**PE 16:1_18:2**

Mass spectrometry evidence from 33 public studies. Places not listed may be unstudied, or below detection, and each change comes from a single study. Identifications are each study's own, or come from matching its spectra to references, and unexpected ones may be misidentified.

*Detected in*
* liver (Mus musculus) — 6 studies
* MIA PaCa-2 cells (Homo sapiens) — 3 studies
* PANC-1 cells (Homo sapiens) — 2 studies
* Hep3B cells (Homo sapiens) — 2 studies
* ear skin (Mus musculus) — 2 studies
* blood plasma (Mus musculus) — 2 studies
* Abram cells (Canis lupus familiaris) — 1 study
* Angus cells (Canis lupus familiaris) — 1 study
* Bliley cells (Canis lupus familiaris) — 1 study
* C2 cells (Canis lupus familiaris) — 1 study
* CML10C2 cells (Canis lupus familiaris) — 1 study
* CML6M cells (Canis lupus familiaris) — 1 study
* CMT12 cells (Canis lupus familiaris) — 1 study
* CMT27 cells (Canis lupus familiaris) — 1 study
* CTAC cells (Canis lupus familiaris) — 1 study
* Cindy-HSA cells (Canis lupus familiaris) — 1 study
* D17 cells (Canis lupus familiaris) — 1 study
* DH82 cells (Canis lupus familiaris) — 1 study
* Den-HSA cells (Canis lupus familiaris) — 1 study
* Gracie cells (Canis lupus familiaris) — 1 study
* HMPOS cells (Canis lupus familiaris) — 1 study
* Jones cells (Canis lupus familiaris) — 1 study
* Kinsey cells (Canis lupus familiaris) — 1 study
* Moresco cells (Canis lupus familiaris) — 1 study
* Nike cells (Canis lupus familiaris) — 1 study
* OS24 cells (Canis lupus familiaris) — 1 study
* OSA8 cells (Canis lupus familiaris) — 1 study
* PARKS cells (Canis lupus familiaris) — 1 study
* SB cells (Canis lupus familiaris) — 1 study
* STSA-1 cells (Canis lupus familiaris) — 1 study
* Tyler1 cells (Canis lupus familiaris) — 1 study
* Tyler2 cells (Canis lupus familiaris) — 1 study
* head (Drosophila melanogaster) — 1 study
* HEK293 cells (Homo sapiens) — 1 study
* tongue (Homo sapiens) — 1 study
* subcutaneous adipose tissue (Homo sapiens) — 1 study
* visceral adipose tissue (Homo sapiens) — 1 study
* A549 cells (Homo sapiens) — 1 study
* A549 cells (Homo sapiens with Rickettsia parkeri) — 1 study
* blood plasma (Homo sapiens) — 1 study
* HT-1080 cells (Homo sapiens) — 1 study
* liver (Macaca fascicularis) — 1 study
* blood serum (Macaca fascicularis) — 1 study
* hepatic portal vein serum (Macaca fascicularis) — 1 study
* adrenal gland (Mus musculus) — 1 study
* brown adipose tissue (Mus musculus) — 1 study
* eye (Mus musculus) — 1 study
* kidney (Mus musculus) — 1 study
* skeletal muscle (Mus musculus) — 1 study
* small intestine (Mus musculus) — 1 study
* testis (Mus musculus) — 1 study
* white adipose tissue (Mus musculus) — 1 study
* heart (Mus musculus) — 1 study
* retina (Mus musculus) — 1 study
* embryonic fibroblasts (Mus musculus) — 1 study
* lung airways (Mus musculus) — 1 study
* adipose tissue (Mus musculus) — 1 study
* inguinal adipose tissue (Mus musculus) — 1 study
* perigonadal adipose tissue (Mus musculus) — 1 study
* heart ventricle (Mus musculus) — 1 study
* liver tumor (Mus musculus) — 1 study
* CD8+ T cells (Mus musculus) — 1 study
* kidney (Rattus norvegicus) — 1 study
* lung (Rattus norvegicus) — 1 study
* liver (Rattus norvegicus) — 1 study
* brown adipose tissue (Rattus norvegicus) — 1 study
* optic tectum (Xenopus laevis) — 1 study

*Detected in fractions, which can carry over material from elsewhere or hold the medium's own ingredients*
* skeletal muscle, mitochondria (Homo sapiens) — 1 study
* heart, mitochondria (Mus musculus) — 1 study
* skeletal muscle, mitochondria (Mus musculus) — 1 study

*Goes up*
* brown adipose tissue of 8-10 week old male C57BL/6J mice | Fads2 knockout vs wild type | 2.7-fold (n=3)
* ear skin of 8-10 week old male C57BL/6J mice | Fads2 knockout vs wild type | 1.7-fold (n=3)
* eye of 8-10 week old male C57BL/6J mice | Fads2 knockout vs wild type | 3.1-fold (n=3)
* hearts (ventricles) of adult male FVB/N mice | swim training (4 weeks) vs non-swimming | 1.6-fold (n=6)
* ventricles of 26-week-old female mice | dilated cardiomyopathy vs non-transgenic, both on standard chow | 1.6-fold (n=8)
* ventricles of 26-week-old male mice | dilated cardiomyopathy vs non-transgenic, both on standard chow | 1.6-fold (n=7)
* kidney of 8-10 week old male C57BL/6J mice | Fads2 knockout vs wild type | 3.2-fold (n=3)
* liver of 8-10 week old male C57BL/6J mice | Fads2 knockout vs wild type | 2-fold (n=3)
* human Panc1 pancreatic ductal adenocarcinoma cells | gemcitabine-resistant vs control | 2.4-fold (n=3)
* skeletal muscle of 8-10 week old male C57BL/6J mice | Fads2 knockout vs wild type | 2.8-fold (n=3)
* testis of 8-10 week old male C57BL/6J mice | Fads2 knockout vs wild type | 13-fold (n=3)
* ventricles of approximately 20-week-old female FVB/N mice | caPI3K transgene (homozygous) vs non-transgenic, females | 1.7-fold (n=12)
* ventricles of approximately 20-week-old male FVB/N mice | caPI3K transgene (homozygous) vs non-transgenic, males | 1.8-fold (n=8)

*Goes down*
* blood plasma of adult male FVB/N mice | swim training (4 weeks) vs non-swimming | 1.7-fold (n=6)
* blood plasma of 26-week-old female mice | alkylglycerol diet vs standard chow, in non-transgenic mice | 2.6-fold (n=11)
* blood plasma of 26-week-old male mice | alkylglycerol diet vs standard chow, in dilated cardiomyopathy | 1.6-fold (n=8)
* peripheral blood serum of aged male cynomolgus macaques | high-fat high-sugar diet vs chow diet control | 4.9-fold (n=3)
* activated splenic naive CD8+ T cells from male C57BL/6J mice, cultured with anti-CD3, anti-CD28 and IL-2 for 24 h | G6pd knockout vs G6pd control | 7.1-fold (n=3)
* human Hep3B cells expressing wild-type PNPLA3 | oleic acid (24 h) vs basal medium, in wild-type PNPLA3 cells | 2.8-fold (n=12)
* human Hep3B cells expressing PNPLA3(I148M) | oleic acid (24 h) vs basal medium, in PNPLA3(I148M) cells | 3.6-fold (n=12)
* human MiaPaCa2 pancreatic cancer cells | gemcitabine-resistant vs control | 1.9-fold (n=3)